Proteins of the pig left atrium (rows 1–186 of 5221)

Biopsies from the muscular free wall of the pig left atrium were snap-frozen, extracted with a detergent buffer, digested, fractionated at high pH and measured by label-free LC-MS/MS. The atria receive blood returning to the heart and contract just before the ventricles. Their myocytes use partly different contractile protein isoforms from ventricular cells.

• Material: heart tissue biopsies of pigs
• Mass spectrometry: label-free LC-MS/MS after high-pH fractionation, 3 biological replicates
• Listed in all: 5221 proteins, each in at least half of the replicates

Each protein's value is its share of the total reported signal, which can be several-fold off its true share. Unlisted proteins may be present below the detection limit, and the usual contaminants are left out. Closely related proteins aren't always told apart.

{"Gene name": "MYH7", "Protein": "Myosin-7", "Share (ppm)": 44000}
{"Gene name": "MYBPC3", "Protein": "myosin binding protein C, cardiac", "Share (ppm)": 17000}
{"Gene name": "ALB", "Protein": "albumin", "Share (ppm)": 12000}
{"Gene name": "ATP5A1", "Protein": "Sus scrofa ATP synthase, H+ transporting, mitochondrial F1 complex, alpha subunit 1, cardiac muscle (ATP5A1), nuclear gene encoding mitochondrial protein, mRNA.", "Share (ppm)": 12000}
{"Gene name": "ACTC1", "Protein": "Sus scrofa actin, alpha, cardiac muscle 1 (ACTC1), mRNA.", "Share (ppm)": 12000}
{"Gene name": "ENSSSCG00000030999", "Protein": "myosin, heavy chain 6, cardiac muscle, alpha", "Share (ppm)": 10000}
{"Gene name": "ACO2", "Protein": "aconitase 2, mitochondrial", "Share (ppm)": 10000}
{"Gene name": "ATP5B", "Protein": "ATP synthase subunit beta", "Share (ppm)": 10000}
{"Gene name": "PKM", "Protein": "pyruvate kinase, muscle", "Share (ppm)": 8300}
{"Gene name": "TPM1", "Protein": "tropomyosin 1 (alpha)", "Share (ppm)": 7500}
{"Gene name": "CKM", "Protein": "creatine kinase M-type", "Share (ppm)": 7500}
{"Gene name": "TF", "Protein": "Serotransferrin", "Share (ppm)": 7300}
{"Gene name": "MYL4", "Protein": "Myosin light chain 4", "Share (ppm)": 6200}
{"Gene name": "ENO3", "Protein": "enolase 3 (beta, muscle)", "Share (ppm)": 6200}
{"Gene name": "MDH2", "Protein": "Sus scrofa malate dehydrogenase 2, NAD (mitochondrial) (MDH2), nuclear gene encoding mitochondrial protein, mRNA.", "Share (ppm)": 6100}
{"Gene name": "HSPD1", "Protein": "heat shock 60kDa protein 1 (chaperonin)", "Share (ppm)": 5800}
{"Gene name": "GOT1", "Protein": "Aspartate aminotransferase, cytoplasmic", "Share (ppm)": 5800}
{"Gene name": "SLC25A4", "Protein": "solute carrier family 25 (mitochondrial carrier", "Share (ppm)": 5700}
{"Gene name": "PGK1", "Protein": "", "Share (ppm)": 5400}
{"Gene name": "HADHA", "Protein": "Trifunctional enzyme subunit alpha, mitochondrial", "Share (ppm)": 5400}
{"Gene name": "IDH2", "Protein": "Sus scrofa isocitrate dehydrogenase 2 (NADP+), mitochondrial (IDH2), nuclear gene encoding mitochondrial protein, mRNA.", "Share (ppm)": 5200}
{"Gene name": "MYL7", "Protein": "Myosin regulatory light chain 2, atrial isoform", "Share (ppm)": 5200}
{"Gene name": "GPI", "Protein": "Glucose-6-phosphate isomerase", "Share (ppm)": 5200}
{"Gene name": "FLNC", "Protein": "filamin C, gamma", "Share (ppm)": 5100}
{"Gene name": "DES", "Protein": "Desmin", "Share (ppm)": 4900}
{"Gene name": "OGDH", "Protein": "Uncharacterized protein", "Share (ppm)": 4700}
{"Gene name": "SPTAN1", "Protein": "Uncharacterized protein", "Share (ppm)": 4500}
{"Gene name": "ANXA2", "Protein": "annexin A2", "Share (ppm)": 4500}
{"Gene name": "HSPA8", "Protein": "Uncharacterized protein", "Share (ppm)": 4500}
{"Gene name": "HADH", "Protein": "Sus scrofa hydroxyacyl-CoA dehydrogenase (HADH), nuclear gene encoding mitochondrial protein, mRNA.", "Share (ppm)": 4400}
{"Gene name": "VIM", "Protein": "Vimentin", "Share (ppm)": 4300}
{"Gene name": "CBPG", "Protein": "sarcalumenin", "Share (ppm)": 4300}
{"Gene name": "VCL", "Protein": "Vinculin", "Share (ppm)": 4200}
{"Gene name": "PYGM", "Protein": "phosphorylase, glycogen, muscle", "Share (ppm)": 4200}
{"Gene name": "PDHA1", "Protein": "pyruvate dehydrogenase (lipoamide) alpha 1", "Share (ppm)": 4200}
{"Gene name": "DLAT", "Protein": "Sus scrofa dihydrolipoamide S-acetyltransferase (DLAT), nuclear gene encoding mitochondrial protein, mRNA.", "Share (ppm)": 4100}
{"Gene name": "ENSSSCG00000005849", "Protein": "tubulin, beta 4B class IVb", "Share (ppm)": 4100}
{"Gene name": "TPI1", "Protein": "Sus scrofa triosephosphate isomerase 1 (TPI1), mRNA.", "Share (ppm)": 4000}
{"Gene name": "GOT2", "Protein": "glutamic-oxaloacetic transaminase 2, mitochondrial", "Share (ppm)": 4000}
{"Gene name": "UQCRC1", "Protein": "ubiquinol-cytochrome c reductase core protein I", "Share (ppm)": 3900}
{"Gene name": "HBB", "Protein": "Sus scrofa hemoglobin, beta (HBB), mRNA.", "Share (ppm)": 3900}
{"Gene name": "GAPDH", "Protein": "Glyceraldehyde-3-phosphate dehydrogenase", "Share (ppm)": 3700}
{"Gene name": "CRYAB", "Protein": "Alpha-crystallin B chain", "Share (ppm)": 3700}
{"Gene name": "HBA", "Protein": "Hemoglobin subunit alpha", "Share (ppm)": 3700}
{"Gene name": "MYOM2", "Protein": "Uncharacterized protein", "Share (ppm)": 3700}
{"Gene name": "LDB3", "Protein": "LIM domain binding 3", "Share (ppm)": 3600}
{"Gene name": "PDHB", "Protein": "Sus scrofa pyruvate dehydrogenase (lipoamide) beta (PDHB), nuclear gene encoding mitochondrial protein, mRNA.", "Share (ppm)": 3600}
{"Gene name": "UQCRC2", "Protein": "Uncharacterized protein", "Share (ppm)": 3500}
{"Gene name": "TNNT2", "Protein": "Uncharacterized protein", "Share (ppm)": 3500}
{"Gene name": "ACAA2", "Protein": "Sus scrofa acetyl-CoA acyltransferase 2 (ACAA2), nuclear gene encoding mitochondrial protein, mRNA.", "Share (ppm)": 3500}
{"Gene name": "DLD", "Protein": "Sus scrofa dihydrolipoamide dehydrogenase (DLD), mRNA.", "Share (ppm)": 3500}
{"Gene name": "ENSSSCG00000027969", "Protein": "AHNAK nucleoprotein", "Share (ppm)": 3400}
{"Gene name": "NDUFS1", "Protein": "NADH dehydrogenase (ubiquinone) Fe-S protein 1, 75kDa (NADH-coenzyme Q reductase)", "Share (ppm)": 3400}
{"Gene name": "ATP5O", "Protein": "Sus scrofa ATP synthase H+-transporting mitochondrial F1 complex O subunit (LOC733678), nuclear gene encoding mitochondrial protein, mRNA.", "Share (ppm)": 3400}
{"Gene name": "HSPA9", "Protein": "Stress-70 protein, mitochondrial", "Share (ppm)": 3400}
{"Gene name": "LOC407246", "Protein": "Sus scrofa lactate dehydrogenase B (LDHB), mRNA.", "Share (ppm)": 3400}
{"Gene name": "TUBA4A", "Protein": "Tubulin alpha-1A chain", "Share (ppm)": 3400}
{"Gene name": "SDHA", "Protein": "Succinate dehydrogenase [ubiquinone] flavoprotein subunit, mitochondrial", "Share (ppm)": 3300}
{"Gene name": "MYOM1", "Protein": "myomesin 1", "Share (ppm)": 3300}
{"Gene name": "FH", "Protein": "Fumarate hydratase, mitochondrial", "Share (ppm)": 3300}
{"Gene name": "MDH1", "Protein": "malate dehydrogenase, cytoplasmic", "Share (ppm)": 3200}
{"Gene name": "ETFA", "Protein": "Sus scrofa electron-transfer-flavoprotein, alpha polypeptide (ETFA), nuclear gene encoding mitochondrial protein, mRNA.", "Share (ppm)": 3200}
{"Gene name": "ENSSSCG00000028568", "Protein": "Sus scrofa heat shock 27kDa protein 1 (Hsp27), mRNA.", "Share (ppm)": 3200}
{"Gene name": "LMNA", "Protein": "Sus scrofa lamin A/C (LMNA), mRNA.", "Share (ppm)": 3200}
{"Gene name": "ATP2A1", "Protein": "Sus scrofa ATPase, Ca++ transporting, cardiac muscle, fast twitch 1 (ATP2A1), mRNA.", "Share (ppm)": 3100}
{"Gene name": "HSPA5", "Protein": "heat shock 70kDa protein 5 (glucose-regulated protein, 78kDa)", "Share (ppm)": 3100}
{"Gene name": "HADHB", "Protein": "hydroxyacyl-CoA dehydrogenase/3-ketoacyl-CoA thiolase/enoyl-CoA hydratase (trifunctional protein), beta subunit", "Share (ppm)": 2900}
{"Gene name": "AIFM1", "Protein": "apoptosis-inducing factor, mitochondrion-associated, 1", "Share (ppm)": 2900}
{"Gene name": "IDH3A", "Protein": "isocitrate dehydrogenase 3 (NAD+) alpha", "Share (ppm)": 2900}
{"Gene name": "TNNI3", "Protein": "troponin I type 3 (cardiac)", "Share (ppm)": 2900}
{"Gene name": "IMMT", "Protein": "inner membrane protein, mitochondrial", "Share (ppm)": 2900}
{"Gene name": "ENSSSCG00000015070", "Protein": "Apolipoprotein A-I Truncated apolipoprotein A-I", "Share (ppm)": 2900}
{"Gene name": "ANXA6", "Protein": "", "Share (ppm)": 2800}
{"Gene name": "ACADVL", "Protein": "Uncharacterized protein", "Share (ppm)": 2800}
{"Gene name": "MSN", "Protein": "moesin", "Share (ppm)": 2800}
{"Gene name": "ANXA5", "Protein": "annexin A5", "Share (ppm)": 2800}
{"Gene name": "YWHAZ", "Protein": "Uncharacterized protein", "Share (ppm)": 2800}
{"Gene name": "TUFM", "Protein": "Tu translation elongation factor, mitochondrial", "Share (ppm)": 2800}
{"Gene name": "PRDX6", "Protein": "Sus scrofa peroxiredoxin 6 (PRDX6), mRNA.", "Share (ppm)": 2700}
{"Gene name": "TGM2", "Protein": "transglutaminase 2", "Share (ppm)": 2700}
{"Gene name": "PDIA3", "Protein": "Sus scrofa protein disulfide isomerase family A, member 3 (PDIA3), mRNA.", "Share (ppm)": 2600}
{"Gene name": "AGL", "Protein": "amylo-alpha-1, 6-glucosidase, 4-alpha-glucanotransferase", "Share (ppm)": 2600}
{"Gene name": "COL14A1", "Protein": "collagen, type XIV, alpha 1", "Share (ppm)": 2600}
{"Gene name": "SUCLG2", "Protein": "succinate-CoA ligase, GDP-forming, beta subunit", "Share (ppm)": 2500}
{"Gene name": "CSRP3", "Protein": "Sus scrofa cysteine and glycine-rich protein 3 (cardiac LIM protein) (CSRP3), mRNA.", "Share (ppm)": 2500}
{"Gene name": "PGAM1", "Protein": "phosphoglycerate mutase 1 (brain)", "Share (ppm)": 2500}
{"Gene name": "EEF1A1", "Protein": "Sus scrofa eukaryotic translation elongation factor 1 alpha 1 (EEF1A1), mRNA.", "Share (ppm)": 2500}
{"Gene name": "PYGB", "Protein": "phosphorylase, glycogen", "Share (ppm)": 2400}
{"Gene name": "DLST", "Protein": "Sus scrofa dihydrolipoamide S-succinyltransferase (E2 component of 2-oxo-glutarate complex) (DLST), nuclear gene encoding mitochondrial protein, mRNA.", "Share (ppm)": 2400}
{"Gene name": "HSP90AB1", "Protein": "Sus scrofa heat shock 90kD protein 1, beta (HSPCB), mRNA.", "Share (ppm)": 2400}
{"Gene name": "ACAT1", "Protein": "acetyl-CoA acetyltransferase 1", "Share (ppm)": 2400}
{"Gene name": "HSP90B1", "Protein": "heat shock protein 90kDa beta (Grp94), member 1", "Share (ppm)": 2400}
{"Gene name": "CASQ2", "Protein": "Calsequestrin-2", "Share (ppm)": 2400}
{"Gene name": "PGM1", "Protein": "phosphoglucomutase 1", "Share (ppm)": 2300}
{"Gene name": "ETFB", "Protein": "Electron transfer flavoprotein subunit beta", "Share (ppm)": 2300}
{"Gene name": "HK1", "Protein": "hexokinase 1", "Share (ppm)": 2300}
{"Gene name": "SUCLA2", "Protein": "succinate-CoA ligase, ADP-forming, beta subunit", "Share (ppm)": 2300}
{"Gene name": "ENSSSCG00000027085", "Protein": "ubiquinol-cytochrome c reductase, Rieske iron-sulfur polypeptide 1", "Share (ppm)": 2300}
{"Gene name": "NNT", "Protein": "", "Share (ppm)": 2200}
{"Gene name": "MYL3", "Protein": "myosin, light chain 3, alkali", "Share (ppm)": 2200}
{"Gene name": "CAST", "Protein": "Sus scrofa calpastatin (CAST), mRNA.", "Share (ppm)": 2200}
{"Gene name": "CAMK2D", "Protein": "Sus scrofa calcium/calmodulin-dependent protein kinase II delta (CAMK2D), mRNA.", "Share (ppm)": 2200}
{"Gene name": "ATP5F1", "Protein": "ATP synthase, H+ transporting, mitochondrial Fo complex, subunit B1", "Share (ppm)": 2200}
{"Gene name": "SERPINA3-3", "Protein": "Uncharacterized protein", "Share (ppm)": 2200}
{"Gene name": "ENSSSCG00000009851", "Protein": "phosphatidylethanolamine binding protein 1", "Share (ppm)": 2100}
{"Gene name": "PRDX3", "Protein": "peroxiredoxin 3", "Share (ppm)": 2100}
{"Gene name": "VDAC1", "Protein": "Sus scrofa voltage-dependent anion channel 1 (VDAC1), nuclear gene encoding mitochondrial protein, mRNA.", "Share (ppm)": 2100}
{"Gene name": "ACADSB", "Protein": "acyl-CoA dehydrogenase, short/branched chain", "Share (ppm)": 2100}
{"Gene name": "EEF2", "Protein": "eukaryotic translation elongation factor 2", "Share (ppm)": 2100}
{"Gene name": "NDUFV1", "Protein": "NADH dehydrogenase (ubiquinone) flavoprotein 1, 51kDa", "Share (ppm)": 2100}
{"Gene name": "NEBL", "Protein": "", "Share (ppm)": 2000}
{"Gene name": "ENSSSCG00000030304", "Protein": "Uncharacterized protein", "Share (ppm)": 2000}
{"Gene name": "ACADL", "Protein": "Long-chain specific acyl-CoA dehydrogenase, mitochondrial", "Share (ppm)": 2000}
{"Gene name": "IDH3B", "Protein": "Sus scrofa isocitrate dehydrogenase 3 (NAD+) beta (IDH3B), nuclear gene encoding mitochondrial protein, mRNA.", "Share (ppm)": 2000}
{"Gene name": "ACADM", "Protein": "Sus scrofa acyl-CoA dehydrogenase, C-4 to C-12 straight chain (ACADM), nuclear gene encoding mitochondrial protein, mRNA.", "Share (ppm)": 2000}
{"Gene name": "ATP1A1", "Protein": "Sus scrofa ATPase, Na+/K+ transporting, alpha 1 polypeptide (ATP1A1), mRNA.", "Share (ppm)": 2000}
{"Gene name": "COL6A3", "Protein": "Uncharacterized protein", "Share (ppm)": 2000}
{"Gene name": "ORM1", "Protein": "Uncharacterized protein", "Share (ppm)": 2000}
{"Gene name": "VDAC2", "Protein": "Non-selective voltage-gated ion channel VDAC2", "Share (ppm)": 2000}
{"Gene name": "HSPE1", "Protein": "heat shock 10kDa protein 1", "Share (ppm)": 2000}
{"Gene name": "PPIA", "Protein": "Peptidyl-prolyl cis-trans isomerase A", "Share (ppm)": 2000}
{"Gene name": "RYR2", "Protein": "ryanodine receptor 2 (cardiac)", "Share (ppm)": 1900}
{"Gene name": "COX5B", "Protein": "Cytochrome c oxidase subunit 5B, mitochondrial", "Share (ppm)": 1800}
{"Gene name": "ENSSSCG00000020682", "Protein": "Uncharacterized protein", "Share (ppm)": 1800}
{"Gene name": "COX5A", "Protein": "cytochrome c oxidase subunit Va", "Share (ppm)": 1800}
{"Gene name": "SDHB", "Protein": "succinate dehydrogenase complex, subunit B, iron sulfur (Ip)", "Share (ppm)": 1800}
{"Gene name": "TNNC1", "Protein": "Troponin C, slow skeletal and cardiac muscles", "Share (ppm)": 1800}
{"Gene name": "ATP5L", "Protein": "Sus scrofa ATP synthase, H+ transporting, mitochondrial Fo complex, subunit G (ATP5L), nuclear gene encoding mitochondrial protein, mRNA.", "Share (ppm)": 1800}
{"Gene name": "COX6B", "Protein": "Sus scrofa COX6B protein (COX6B), mRNA.", "Share (ppm)": 1800}
{"Gene name": "CKMT2", "Protein": "Sus scrofa creatine kinase, mitochondrial 2 (sarcomeric) (CKMT2), nuclear gene encoding mitochondrial protein, mRNA.", "Share (ppm)": 1800}
{"Gene name": "ENSSSCG00000000719", "Protein": "Uncharacterized protein", "Share (ppm)": 1800}
{"Gene name": "DPYSL2", "Protein": "dihydropyrimidinase-like 2", "Share (ppm)": 1800}
{"Gene name": "TLN1", "Protein": "talin 1", "Share (ppm)": 1700}
{"Gene name": "ENSSSCG00000025525", "Protein": "", "Share (ppm)": 1700}
{"Gene name": "ECHS1", "Protein": "", "Share (ppm)": 1700}
{"Gene name": "VCP", "Protein": "Sus scrofa valosin containing protein (VCP), mRNA.", "Share (ppm)": 1700}
{"Gene name": "IVD", "Protein": "isovaleryl-CoA dehydrogenase", "Share (ppm)": 1700}
{"Gene name": "NDUFS3", "Protein": "NADH dehydrogenase (ubiquinone) Fe-S protein 3, 30kDa (NADH-coenzyme Q reductase)", "Share (ppm)": 1600}
{"Gene name": "SLC25A3", "Protein": "solute carrier family 25 (mitochondrial carrier", "Share (ppm)": 1600}
{"Gene name": "IDH3G", "Protein": "isocitrate dehydrogenase 3 (NAD+) gamma", "Share (ppm)": 1600}
{"Gene name": "COX4I1", "Protein": "cytochrome c oxidase subunit IV isoform 1", "Share (ppm)": 1600}
{"Gene name": "AK1", "Protein": "Adenylate kinase isoenzyme 1", "Share (ppm)": 1500}
{"Gene name": "HSPA1L", "Protein": "Sus scrofa heat shock protein 70.2 (HSP70.2), mRNA.", "Share (ppm)": 1500}
{"Gene name": "ACSL1", "Protein": "Sus scrofa acyl-CoA synthetase long-chain family member 1 (ACSL1), mRNA.", "Share (ppm)": 1500}
{"Gene name": "OXCT1", "Protein": "Sus scrofa 3-oxoacid CoA transferase 1 (OXCT1), nuclear gene encoding mitochondrial protein, mRNA.", "Share (ppm)": 1500}
{"Gene name": "PHB2", "Protein": "prohibitin 2", "Share (ppm)": 1500}
{"Gene name": "ENSSSCG00000028002", "Protein": "Uncharacterized protein", "Share (ppm)": 1400}
{"Gene name": "ATP5IF1", "Protein": "ATPase inhibitor, mitochondrial", "Share (ppm)": 1400}
{"Gene name": "PARK7", "Protein": "protein DJ-1", "Share (ppm)": 1400}
{"Gene name": "AASS", "Protein": "aminoadipate-semialdehyde synthase", "Share (ppm)": 1400}
{"Gene name": "COQ9", "Protein": "coenzyme Q9", "Share (ppm)": 1400}
{"Gene name": "ALDOC", "Protein": "Sus scrofa aldolase C, fructose-bisphosphate (ALDOC), mRNA.", "Share (ppm)": 1400}
{"Gene name": "COX6C", "Protein": "cytochrome c oxidase subunit VIc", "Share (ppm)": 1400}
{"Gene name": "PGAM2", "Protein": "Sus scrofa phosphoglycerate mutase 2 (muscle) (PGAM2), mRNA.", "Share (ppm)": 1400}
{"Gene name": "A2M", "Protein": "alpha-2-macroglobulin", "Share (ppm)": 1400}
{"Gene name": "ENSSSCG00000000388", "Protein": "citrate synthase", "Share (ppm)": 1300}
{"Gene name": "FABP5", "Protein": "Sus scrofa fatty acid binding protein 5 (psoriasis-associated) (FABP5), mRNA.", "Share (ppm)": 1300}
{"Gene name": "PDHX", "Protein": "pyruvate dehydrogenase complex, component X", "Share (ppm)": 1300}
{"Gene name": "PLIN4", "Protein": "perilipin 4", "Share (ppm)": 1300}
{"Gene name": "HSD17B10", "Protein": "hydroxysteroid (17-beta) dehydrogenase 10", "Share (ppm)": 1300}
{"Gene name": "COQ8A", "Protein": "aarF domain containing kinase 3", "Share (ppm)": 1300}
{"Gene name": "SLC25A12", "Protein": "solute carrier family 25 (aspartate/glutamate carrier), member 12", "Share (ppm)": 1300}
{"Gene name": "EHD2", "Protein": "EH-domain containing 2", "Share (ppm)": 1300}
{"Gene name": "DECR1", "Protein": "Sus scrofa 2,4-dienoyl CoA reductase 1, mitochondrial (DECR1), nuclear gene encoding mitochondrial protein, mRNA.", "Share (ppm)": 1300}
{"Gene name": "PHB", "Protein": "Uncharacterized protein", "Share (ppm)": 1300}
{"Gene name": "PFN1", "Protein": "Uncharacterized protein", "Share (ppm)": 1300}
{"Gene name": "NDUFA8", "Protein": "NADH dehydrogenase (ubiquinone) 1 alpha subcomplex, 8, 19kDa", "Share (ppm)": 1300}
{"Gene name": "PDLIM5", "Protein": "PDZ and LIM domain 5", "Share (ppm)": 1300}
{"Gene name": "NDUFB10", "Protein": "NADH dehydrogenase (ubiquinone) 1 beta subcomplex, 10, 22kDa", "Share (ppm)": 1300}
{"Gene name": "ATP5ME", "Protein": "ATP synthase F(0) complex subunit e, mitochondrial", "Share (ppm)": 1300}
{"Gene name": "VDAC3", "Protein": "Sus scrofa voltage-dependent anion channel 1 pseudogene 5 (VDAC1P5), mRNA.", "Share (ppm)": 1300}
{"Gene name": "ENSSSCG00000022343", "Protein": "enolase 1, (alpha)", "Share (ppm)": 1200}
{"Gene name": "PRDX2", "Protein": "peroxiredoxin 2", "Share (ppm)": 1200}
{"Gene name": "ETFDH", "Protein": "electron-transferring-flavoprotein dehydrogenase", "Share (ppm)": 1200}
{"Gene name": "PAM", "Protein": "peptidylglycine alpha-amidating monooxygenase", "Share (ppm)": 1200}
{"Gene name": "NPPA", "Protein": "natriuretic peptide A", "Share (ppm)": 1200}
{"Gene name": "NME2", "Protein": "Nucleoside diphosphate kinase B", "Share (ppm)": 1200}
{"Gene name": "LDHB", "Protein": "L-lactate dehydrogenase B chain", "Share (ppm)": 1200}
{"Gene name": "A1BG", "Protein": "alpha-1-B glycoprotein", "Share (ppm)": 1200}
{"Gene name": "ALDH6A1", "Protein": "aldehyde dehydrogenase 6 family, member A1", "Share (ppm)": 1200}
{"Gene name": "AHSG", "Protein": "alpha-2-HS-glycoprotein", "Share (ppm)": 1100}
{"Gene name": "ENSSSCG00000021111", "Protein": "Uncharacterized protein", "Share (ppm)": 1100}
{"Gene name": "SOD2", "Protein": "superoxide dismutase 2, mitochondrial", "Share (ppm)": 1100}
{"Gene name": "ACTG1", "Protein": "Actin, cytoplasmic 1", "Share (ppm)": 1100}
{"Gene name": "ENSSSCG00000024087", "Protein": "Uncharacterized protein", "Share (ppm)": 1100}
{"Gene name": "MYH9", "Protein": "myosin, heavy chain 9, non-muscle", "Share (ppm)": 1100}

Alongside MYH7 and other sarcomeric and mitochondrial proteins, the atrial myosin light chains MYL4 and MYL7 and the alpha myosin heavy chain MYH6 rank near the top. Blood proteins such as albumin, transferrin and haemoglobin reflect blood within the tissue.